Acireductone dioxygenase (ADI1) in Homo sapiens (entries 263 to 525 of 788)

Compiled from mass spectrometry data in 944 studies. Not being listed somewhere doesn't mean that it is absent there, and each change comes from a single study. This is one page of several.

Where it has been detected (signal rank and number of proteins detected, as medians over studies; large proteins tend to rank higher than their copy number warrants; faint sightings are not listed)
* PLB-985 cells  no. 2000 of 5900 (1 study)
* WPMY-1 cells  no. 1500 of 3100 (1 study)
* left atrial appendage  no. 1200 of 2200 (1 study)
* Huh7 cells (Homo sapiens with SARS coronavirus)  no. 2200 of 6500 (1 study)
* bronchial epithelial cells  no. 1800 of 4600 (2 studies, 1800 to 1900)
* organotypic epidermis  no. 2200 of 6700 (1 study)
* HFFF-TERT fibroblasts (Homo sapiens with human cytomegalovirus)  no. 2000 of 5800 (1 study)
* iPSC-derived midbrain progenitor cells  no. 2200 of 6700 (1 study)
* A431 cells  no. 2100 of 6200 (4 studies, 1600 to 3000)
* internal thoracic artery endothelial cells  no. 1500 of 3000 (1 study)
* cerebral organoids  no. 2200 of 6500 (6 studies, 790 to 3500)
* JHOC-5 cells  no. 2200 of 6900 (2 studies, 1200 to 3300)
* SH-SY5Y cells  no. 2300 of 7300 (12 studies, middle half 1900 to 2800)
* intestinal epithelial cell monolayers  no. 2000 of 5500 (1 study)
* fibroblasts  no. 2200 of 6800 (5 studies, 1900 to 4300)
* iPSC-derived microglia  no. 2200 of 6500 (3 studies, 1300 to 3600)
* C3A cells  no. 1600 of 3400 (1 study)
* CFPAC-1 cells  no. 1300 of 2200 (2 studies)
* ES-2 cells  no. 1900 of 4800 (1 study)
* urothelial cells  no. 2400 of 7500 (1 study)
* 2102Ep cells  no. 1600 of 3200 (1 study)
* TT cells  no. 2500 of 8100 (1 study)
* cancer-associated fibroblasts  no. 2300 of 6700 (2 studies, 1700 to 2800)
* 1321N1 cells  no. 2900 of 11000 (1 study)
* mammary epithelial and breast cancer cell lines  no. 1800 of 4300 (1 study)
* Caki-1 cells  no. 1600 of 3400 (1 study)
* HaCaT cells  no. 2500 of 8400 (3 studies, 2400 to 3000)
* urothelial cells (Homo sapiens with BK polyomavirus)  no. 2400 of 7500 (1 study)
* dermal lymphatic endothelial cells  no. 1900 of 4600 (1 study)
* UM-UC-3 cells  no. 2000 of 5200 (1 study)
* pancreatic stellate cells  no. 1400 of 2600 (2 studies, 680 to 2200)
* carotid artery  no. 1300 of 2200 (1 study)
* HUVEC  no. 2400 of 7500 (4 studies, 2000 to 2900)
* cancer cell lines  no. 2300 of 6900 (2 studies, 1900 to 2800)
* HCT116 cells  no. 2100 of 5700 (27 studies, middle half 1500 to 2500)
* LUHMES cells  no. 1900 of 4700 (2 studies, 1400 to 2400)
* meibomian gland carcinoma cells  no. 1700 of 3800 (1 study)
* MDA-MB-231 cells  no. 1900 of 4700 (31 studies, middle half 1400 to 2600)
* keratinocytes  no. 1800 of 4200 (5 studies, 1200 to 2300)
* A549 cells (Homo sapiens with Human adenovirus C serotype 5)  no. 2100 of 5600 (1 study)
* HGEK-16 gingival keratinocytes (Homo sapiens with Aggregatibacter aphrophilus with Aggregatibacter actinomycetemcomitans)  no. 1600 of 3300 (1 study)
* femoral artery  no. 1700 of 3600 (1 study)
* RPE1 cells  no. 1800 of 3800 (4 studies, 1600 to 1900)
* left ventricle  no. 2100 of 5600 (4 studies, 1900 to 2500)
* T47D cells  no. 2100 of 5600 (5 studies, 1300 to 3100)
* JSQ-3 cells  no. 1600 of 3300 (1 study)
* SEM cells  no. 2600 of 8100 (1 study)
* SUP-T1 cells  no. 1500 of 2700 (2 studies, 1400 to 1600)
* Caco-2 cells  no. 2400 of 6800 (3 studies, 1800 to 2400)
* LN-18 cells  no. 1400 of 2300 (1 study)
* IMR-90 cells  no. 2500 of 7500 (1 study)
* MCF10A cells  no. 1900 of 4500 (10 studies, middle half 1400 to 2400)
* SK-MEL-239 cells  no. 2000 of 4700 (1 study)
* iPSC-derived neurons  no. 2300 of 6300 (2 studies, 2200 to 2400)
* SK-MEL-147 cells  no. 2600 of 8000 (1 study)
* Hs 578T cells  no. 2200 of 5500 (1 study)
* SNU-387 cells  no. 2300 of 6300 (2 studies, 1900 to 2700)
* 1BR3-hTERT cells  no. 2500 of 7400 (1 study)
* KG-1a cells  no. 2300 of 6000 (1 study)
* Huh7 cells (Homo sapiens with Severe acute respiratory syndrome coronavirus 2)  no. 2200 of 5900 (2 studies, 2100 to 2400)
* HL-60 cells  no. 2100 of 5400 (5 studies, 1200 to 2500)
* interventricular septum  no. 2200 of 5400 (1 study)
* MOLT-16 cells  no. 1700 of 3400 (1 study)
* Huh7 cells (Homo sapiens with MERS coronavirus)  no. 2400 of 6900 (1 study)
* THP-1 cells  no. 2300 of 6000 (11 studies, middle half 1600 to 3000)
* HFFF2 cells (Homo sapiens with Human betaherpesvirus 5)  no. 2400 of 6800 (1 study)
* adipose-derived stem cells  no. 1600 of 3100 (1 study)
* skeletal muscle  no. 1400 of 2200 (5 studies, 1300 to 2900)
* U-87 MG cells  no. 2100 of 5200 (4 studies, 1600 to 2600)
* HUVEC-CS cells  no. 2300 of 5900 (1 study)
* KM12C cells  no. 2400 of 6800 (1 study)
* aortic valve  no. 1800 of 3800 (1 study)
* SaOS-2 cells  no. 2500 of 7000 (1 study)
* subcutaneous adipose tissue  no. 2100 of 4800 (2 studies, 790 to 3400)
* SNU-423 cells  no. 2400 of 6600 (1 study)
* hTERT RPE-1 cells  no. 2500 of 7100 (3 studies, 2100 to 2600)
* left atrium  no. 2200 of 5300 (1 study)
* umbilical vein endothelial cells  no. 2300 of 5600 (4 studies, 1000 to 2900)
* HFFF-TERT fibroblasts (Homo sapiens with Human betaherpesvirus 5)  no. 2500 of 7000 (2 studies, 2500 to 2600)
* SW1463 cells  no. 2800 of 8600 (1 study)
* iPSC-derived podocytes  no. 1800 of 3400 (1 study)
* monocyte-derived macrophages  no. 2300 of 5700 (5 studies, 1700 to 3000)
* type 2 skeletal muscle fibers  no. 1300 of 1900 (1 study)
* H441 cells  no. 2700 of 7700 (2 studies, 2300 to 3000)
* kidney endothelial cells  no. 2800 of 8500 (1 study)
* urothelial tumor cells  no. 1900 of 3700 (1 study)
* HAP1 cells  no. 2600 of 7100 (10 studies, middle half 2100 to 2700)
* C-28/I2 cells  no. 1900 of 3800 (1 study)
* LM3 cells  no. 2200 of 5300 (1 study)
* astrocytes  no. 1700 of 3200 (2 studies, 1200 to 2300)
* low-grade serous ovarian carcinoma cell lines  no. 2300 of 5500 (1 study)
* tumor interstitial fluid  no. 1500 of 2200 (1 study)
* Panc 10.05 cells  no. 2300 of 5500 (1 study)
* leukemic stem/progenitor cells  no. 2800 of 7800 (1 study)
* U2OS cells  no. 2700 of 7400 (9 studies, middle half 1900 to 2800)
* Panc-1 cells  no. 2400 of 5900 (6 studies, 970 to 3400)
* SK-N-SH cells (Homo sapiens with West Nile virus)  no. 1800 of 3200 (1 study)
* dental pulp stem cells  no. 2100 of 4400 (1 study)
* kidney  no. 2100 of 4500 (3 studies, 1900 to 2200)
* HK-2 cells (Homo sapiens with Severe acute respiratory syndrome coronavirus 2)  no. 2100 of 4300 (1 study)
* colorectal tumor  no. 2600 of 7000 (2 studies, 2200 to 3100)
* ALL-SIL cells  no. 1800 of 3300 (1 study)
* MCF7 and T47D cells  no. 2700 of 7400 (1 study)
* KM12 cells  no. 2600 of 6700 (1 study)
* kidney cortex  no. 2500 of 6200 (1 study)
* PeTa cells  no. 1900 of 3700 (1 study)
* C1R cells  no. 1500 of 2200 (1 study)
* T24 cells  no. 2400 of 5700 (3 studies, 1900 to 2600)
* JeKo-1 cells  no. 2400 of 5500 (1 study)
* lung microvascular endothelial cells  no. 2200 of 4600 (1 study)
* ovarian tumor  no. 2700 of 7300 (3 studies, 2600 to 3700)
* HPDE cells  no. 1600 of 2500 (1 study)
* iPSC-derived midbrain dopaminergic neurons  no. 2700 of 6800 (2 studies, 2500 to 2800)
* pericytes  no. 2600 of 6500 (1 study)
* luminal progenitor cells  no. 2500 of 5800 (1 study)
* H9 embryonic stem cells  no. 2200 of 4600 (1 study)
* cortical organoids  no. 2300 of 4900 (2 studies, 1600 to 2900)
* pancreatic tumor  no. 2800 of 7600 (3 studies, 1700 to 3700)
* KURAMOCHI cells  no. 2300 of 5100 (1 study)
* alveolar type 2 epithelial cells  no. 1700 of 2600 (1 study)
* RKO cells  no. 2600 of 6500 (6 studies, 1700 to 4200)
* OVCAR-3 cells  no. 3000 of 8700 (2 studies, 2700 to 3400)
* SNU-C5 cells (Homo sapiens with Escherichia coli)  no. 3100 of 9100 (1 study)
* T2 cells  no. 2300 of 4700 (1 study)
* neurons  no. 2500 of 5800 (1 study)
* HGEK-16 gingival keratinocytes (Homo sapiens with Aggregatibacter actinomycetemcomitans)  no. 1900 of 3300 (1 study)
* PL45 cells  no. 1600 of 2500 (1 study)
* lung endothelial cells  no. 3000 of 8500 (1 study)
* diffuse intrinsic pontine glioma cells  no. 1900 of 3300 (1 study)
* MUTZ-3 cells  no. 2100 of 4200 (1 study)
* DKFZ-BT40 cells  no. 2500 of 5600 (1 study)
* induced regulatory T cells  no. 2000 of 3500 (1 study)
* placenta barrier model  no. 2800 of 7000 (1 study)
* KG-1 cells  no. 2600 of 6000 (1 study)
* COR-L24 cells  no. 3100 of 8500 (1 study)
* skin  no. 2300 of 4700 (5 studies, 1300 to 2900)
* iPSC-derived macrophages  no. 2400 of 5300 (3 studies, 1700 to 2800)
* BT-474 cells  no. 2600 of 5800 (4 studies, 2300 to 3600)
* A431/CCKBR cells  no. 2000 of 3500 (1 study)
* OMM2.5 cells  no. 2000 of 3400 (1 study)
* brain microvascular endothelial cells  no. 2400 of 4900 (5 studies, 2000 to 4200)
* NCI-H660 cells  no. 3300 of 9500 (1 study)
* cultured cancer cells  no. 3100 of 8300 (1 study)
* trophectoderm stem cells  no. 1900 of 3000 (1 study)
* blood outgrowth endothelial cells  no. 3100 of 8300 (1 study)
* HPB-ALL cells  no. 1900 of 3200 (1 study)
* LGG275 astrocytoma cells  no. 2500 of 5300 (1 study)
* CCRF-CEM cells  no. 2100 of 3600 (1 study)
* SK-OV-3 cells  no. 2300 of 4400 (2 studies, 1500 to 3000)
* SK-N-SH cells (Homo sapiens with Japanese encephalitis virus)  no. 1900 of 3200 (1 study)
* adrenal gland  no. 2900 of 6900 (2 studies, 2600 to 3100)
* tumor pericytes  no. 2600 of 5600 (1 study)
* lung  no. 3000 of 7300 (4 studies, 2500 to 4000)
* ME-1 cells  no. 2600 of 5800 (1 study)
* retinal pigment epithelium  no. 2900 of 7100 (1 study)
* HGEK-16 gingival keratinocytes (Homo sapiens with Aggregatibacter aphrophilus)  no. 2000 of 3300 (1 study)
* renal proximal tubular epithelial cells (Homo sapiens with BK polyomavirus)  no. 3000 of 7500 (1 study)
* cardiac fibroblasts  no. 2200 of 3900 (1 study)
* SNU-C5 cells  no. 3100 of 8000 (1 study)
* RPTEC/TERT1 cells  no. 2000 of 3300 (2 studies, 1600 to 2400)
* HPNE cells  no. 2500 of 4900 (1 study)
* SK-N-BE(2)-C cells  no. 2400 of 4700 (1 study)
* embryoid bodies  no. 3000 of 7200 (1 study)
* gastric cancer cell lines  no. 3000 of 7500 (1 study)
* breast tumor  no. 2900 of 6700 (1 study)
* renal proximal tubular epithelial cells  no. 3000 of 7500 (1 study)
* bone marrow mesenchymal stem cells  no. 2200 of 4000 (3 studies, 1200 to 3600)
* MEL202 R625G-DEG cells  no. 3100 of 7900 (1 study)
* AC16 cells (Homo sapiens with Severe acute respiratory syndrome coronavirus 2)  no. 2300 of 4400 (1 study)
* kidney tubular epithelial cells  no. 3400 of 9200 (1 study)
* MCF7-TR cells  no. 2000 of 3100 (1 study)
* SK-N-SH cells  no. 2000 of 3300 (1 study)
* synovial fibroblasts  no. 2700 of 6000 (1 study)
* glioblastoma cells  no. 2900 of 6800 (4 studies, 1600 to 4000)
* KBM-7 cells  no. 3100 of 7500 (1 study)
* UPMM2 cells  no. 2000 of 3000 (1 study)
* LS1034 cells  no. 3200 of 7900 (1 study)
* ARPE-19 cells  no. 2900 of 6600 (2 studies, 1700 to 4100)
* Caco-2 cells (Homo sapiens with Severe acute respiratory syndrome coronavirus 2)  no. 2600 of 5200 (3 studies, 2400 to 2900)
* Capan-2 cells  no. 2500 of 4900 (1 study)
* mobilized peripheral blood CD34+ cells  no. 3300 of 8300 (1 study)
* H4 cells  no. 2600 of 5100 (1 study)
* ChiPS4 cells  no. 2300 of 3900 (1 study)
* kidney organoids  no. 2200 of 3500 (1 study)
* HGEK-16 gingival keratinocytes  no. 2000 of 3100 (1 study)
* colon organoids  no. 2700 of 5400 (2 studies, 2300 to 3100)
* jejunal mucosa  no. 3000 of 6400 (1 study)
* HD-MB03 cells  no. 2400 of 4300 (2 studies, 1900 to 3000)
* A549-hACE2 cells  no. 3000 of 6700 (1 study)
* BT-549 cells  no. 3100 of 7000 (3 studies, 2500 to 3900)
* pancreatic duct-like organoids  no. 2700 of 5200 (2 studies)
* RC-K8 cells  no. 3300 of 7800 (1 study)
* A549-hACE2 cells (Homo sapiens with Severe acute respiratory syndrome coronavirus 2)  no. 3100 of 6700 (1 study)
* pluripotent stem cells  no. 2800 of 5600 (1 study)
* Calu-3 cells (Homo sapiens with Severe acute respiratory syndrome coronavirus 2)  no. 3200 of 7400 (3 studies, 3000 to 3400)
* iPSC-derived myoblasts  no. 2800 of 5700 (1 study)
* heart left ventricle  no. 2800 of 5500 (3 studies, 1600 to 2800)
* endothelial colony forming cells  no. 3400 of 8300 (1 study)
* CHME3 cells  no. 2300 of 3800 (1 study)
* giant cell tumor of bone cells  no. 3200 of 7000 (1 study)
* MEG-01 cells  no. 3200 of 7400 (1 study)
* IMR-32 cells  no. 2100 of 3200 (1 study)
* myoblasts (Homo sapiens with Zika virus)  no. 2200 of 3300 (1 study)
* LNCaP AI cells  no. 3100 of 6700 (1 study)
* colon  no. 2900 of 5800 (2 studies, 1600 to 4200)
* SKOV3-IP1 cells  no. 3000 of 6300 (1 study)
* A673 cells  no. 3000 of 5900 (2 studies, 2500 to 3400)
* myoblasts  no. 2200 of 3400 (1 study)
* medulloblastoma tumor  no. 3500 of 8300 (1 study)
* mature monocyte-derived dendritic cells  no. 2400 of 3800 (1 study)
* MelJuso cells  no. 2300 of 3400 (1 study)
* melanoma  no. 3300 of 7300 (3 studies, 2400 to 4500)
* monocytes  no. 2300 of 3400 (1 study)
* NIH:OVCAR-3 cells  no. 2700 of 4900 (1 study)
* HaCaT cells (Homo sapiens with Human alphaherpesvirus 1)  no. 3000 of 5800 (1 study)
* neural stem cells  no. 3600 of 8400 (2 studies, 2900 to 4200)
* GAMG cells  no. 3300 of 7000 (2 studies, 1800 to 4700)
* bone marrow mesenchymal stromal cells  no. 3000 of 5800 (1 study)
* KM12L4a cells  no. 2900 of 5600 (1 study)
* induced hepatocytes  no. 3000 of 5900 (1 study)
* OV231 cells  no. 3300 of 7200 (1 study)
* BE(2)-C cells  no. 2900 of 5400 (2 studies, 2300 to 3500)
* valve interstitial cells  no. 3400 of 7600 (1 study)
* ERα-CALUX cells  no. 2700 of 4700 (1 study)
* kidney tubulointerstitium  no. 3300 of 6800 (1 study)
* cultured breast cell line  no. 3300 of 6900 (1 study)
* liver sinusoidal endothelial cells  no. 3300 of 6800 (1 study)
* peripheral blood mononuclear cells  no. 3200 of 6500 (2 studies, 2900 to 3500)
* iPSC-derived cardiac cells  no. 3300 of 6800 (1 study)
* choroid plexus organoids  no. 3200 of 6300 (1 study)
* mature monocyte-derived dendritic cells (Homo sapiens with human herpesvirus 1)  no. 2500 of 3800 (1 study)
* SK-HEP-1 cells  no. 2400 of 3600 (1 study)
* CD4+ T cells  no. 3500 of 7700 (2 studies, 1800 to 5200)
* bone marrow plasma cells  no. 2800 of 4900 (2 studies, 2200 to 3400)
* jejunal enterocytes  no. 3100 of 6200 (1 study)
* LM2 cells  no. 3400 of 7400 (1 study)
* NCI-H929 cells  no. 3700 of 8500 (1 study)
* monocyte-derived mature dendritic cells  no. 2500 of 3900 (1 study)
* RCC4 cells  no. 3200 of 6300 (1 study)
* embryonic stem cells  no. 3400 of 7200 (5 studies, 2100 to 3600)
* lung tumor  no. 3000 of 5700 (4 studies, 2400 to 4700)
* blastocyst  no. 3100 of 5800 (1 study)
* pheochromocytoma cells  no. 2400 of 3600 (1 study)
* WaGa cells (Homo sapiens with Merkel cell polyomavirus)  no. 2600 of 4200 (1 study)
* UT-7 cells  no. 3100 of 5900 (1 study)
* SiHa cells (Homo sapiens with Human papillomavirus type 16)  no. 2600 of 3900 (1 study)
* monocyte-derived mature dendritic cells (Homo sapiens with Human alphaherpesvirus 1)  no. 2600 of 3900 (1 study)
* osteosarcoma cells  no. 3500 of 7100 (1 study)
* iPSC-derived cardiomyocyte differentiation culture  no. 2800 of 4400 (1 study)
* CD4+ CAR-T cells  no. 3000 of 5100 (1 study)
* urothelial tumoroids  no. 2600 of 3800 (1 study)
* medulloblastoma  no. 3700 of 7700 (2 studies, 3500 to 4000)
* CD4+CCR6+ T cells  no. 3000 of 5000 (1 study)
* stem cell-derived cardiomyocyte aggregates  no. 2700 of 4000 (1 study)
* SD-1 cells  no. 3200 of 5700 (1 study)
* JJN-3 cells  no. 3900 of 8400 (1 study)
* GSC456 glioblastoma stem cells  no. 3600 of 7000 (1 study)
* mature monocyte-derived dendritic cells (Homo sapiens with human herpesvirus 2)  no. 2700 of 3800 (1 study)
* synovial membrane  no. 3600 of 7000 (1 study)
* DKFZ-BT66 cells  no. 3300 of 5700 (1 study)
* Calu-3 cells  no. 3800 of 7400 (2 studies, 3500 to 4000)
* MOLT-4 cells  no. 3300 of 5600 (2 studies, 3000 to 3600)
* differentiated neural progenitor cells  no. 3400 of 5900 (1 study)